Gallus gallus A0A3Q2U7J0 – Protein FAM136A

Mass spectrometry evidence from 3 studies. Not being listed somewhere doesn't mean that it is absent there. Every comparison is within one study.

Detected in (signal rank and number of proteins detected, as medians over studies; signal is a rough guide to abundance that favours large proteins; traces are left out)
- chondrogenic micromass culture — rank 2000 of 5900 (1 study)
- midbrain — rank 2400 of 5800 (1 study)

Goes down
- day 15 vs day 1 of chondrogenic culture [chondrogenic micromass cultures from chicken embryonic limb bud chondroprogenitor cells]: 3.4-fold (n=3)
- day 6 vs day 1 of chondrogenic culture [chondrogenic micromass cultures from chicken embryonic limb bud chondroprogenitor cells]: 2.4-fold (n=3)

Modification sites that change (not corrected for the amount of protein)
- S871 phosphorylation (A0A3Q2U7J0): diapause (cold storage at 16 °C for about a week) vs fresh [chicken embryos (blastoderm)]: 1.6-fold higher (n=3)
- S871 phosphorylation (A0A3Q2U7J0): 4 h incubation at 37.8 °C vs diapause [chicken embryos (blastoderm)]: 1.7-fold lower (n=3)
- S902 phosphorylation (A0A3Q2U7J0): diapause (cold storage at 16 °C for about a week) vs fresh [chicken embryos (blastoderm)]: 1.4-fold higher (n=3)
- S902 phosphorylation (A0A3Q2U7J0): 4 h incubation at 37.8 °C vs diapause [chicken embryos (blastoderm)]: 1.5-fold lower (n=3)